== Rattus norvegicus Pon1, Serum paraoxonase/arylesterase 1 ==

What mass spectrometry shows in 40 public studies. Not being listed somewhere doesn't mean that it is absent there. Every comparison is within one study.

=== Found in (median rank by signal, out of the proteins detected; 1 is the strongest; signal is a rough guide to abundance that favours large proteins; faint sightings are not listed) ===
• primary hepatocytes | #170 of 2200 (1 study)
• blood plasma | #64 of 230 (3 studies, 51 to 69)
• liver | #340 of 3000 (14 studies, middle half 270 to 490)
• blood | #230 of 1400 (1 study)
• liver microtissues | #210 of 880 (1 study)
• bronchoalveolar lavage fluid | #360 of 1100 (1 study)
• left atrium | #940 of 5600 (1 study)
• cerebrospinal fluid | #430 of 990 (1 study)
• right atrium | #1000 of 5700 (1 study)
• skin | #440 of 780 (1 study)
• lung | #1100 of 5100 (3 studies)
• cochlea | #720 of 2000 (1 study)
• right ventricle | #1200 of 5300 (1 study)
• left ventricle | #1300 of 5400 (1 study)
• neurointermediate lobe of pituitary | #2100 of 7400 (2 studies, 2000 to 2200)
• heart primordium | #2600 of 7200 (1 study)
• testis | #1700 of 2900 (2 studies, 1600 to 1800)
• heart left ventricle | #1900 of 3600 (2 studies, 1900 to 2000)
• heart | #2100 of 4300 (8 studies, middle half 1400 to 2400)
• primitive heart tube | #2800 of 7100 (1 study)
• submandibular gland | #2400 of 4700 (1 study)
• prostate | #2200 of 3900 (1 study)
• kidney | #3100 of 5100 (3 studies, 1700 to 4500)

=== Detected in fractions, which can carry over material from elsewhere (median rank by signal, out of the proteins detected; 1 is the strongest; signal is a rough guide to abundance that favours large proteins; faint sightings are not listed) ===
• liver, microsomes | #91 of 5400 (1 study)
• primary hepatocytes, culture medium | #180 of 720 (1 study)

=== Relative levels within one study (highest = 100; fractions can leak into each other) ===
• liver 100, lung 8, heart 7, testis 3, down to spleen 1
• lung 100, skeletal muscle 30, kidney 23, testis 10

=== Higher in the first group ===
• hearts of young Sprague-Dawley rats, males and females pooled; doxorubicin vs saline: 1.9-fold (n=6)
• left ventricular myocardium of adult male Sprague-Dawley rats; 4 h after 13.5 min ischemia-reperfusion vs early time point, without preconditioning: 2.5-fold (n=8)
• lung tissue of rats; 3 h after oleic acid vs before treatment: 4.6-fold (n=3)
• lung tissue of rats; 6 h after oleic acid vs before treatment: 4.1-fold (n=3)
• spinal cord of adult Sprague-Dawley rats; cryoapplication spinal cord injury site vs intact (15 h): 6.6-fold (n=2)

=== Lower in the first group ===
• liver of male Sprague-Dawley rats; pork protein diet vs casein diet: 1.8-fold (n=10)
• liver of adult female Wistar rats; pregnancy (day 18 of gestation) vs non-pregnant: 2.7-fold (n=7)
• liver of rats; ZSF1 obese HFpEF vs WKY control: 1.8-fold (n=5)

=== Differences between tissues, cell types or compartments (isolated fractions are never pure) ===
• Rattus norvegicus; brain vs liver: quantified only in liver (n=3)
• Rattus norvegicus; kidney vs lung: 4.3-fold lower (n=8, technical repeats)
• Rattus norvegicus; kidney vs liver: quantified only in liver (n=3)
• Rattus norvegicus; liver vs brain: 100-fold higher (n=8, technical repeats)
• Rattus norvegicus; lung vs kidney: 4-fold higher (n=4)
• Rattus norvegicus; testis vs liver, both fresh frozen: 17-fold lower (n=4)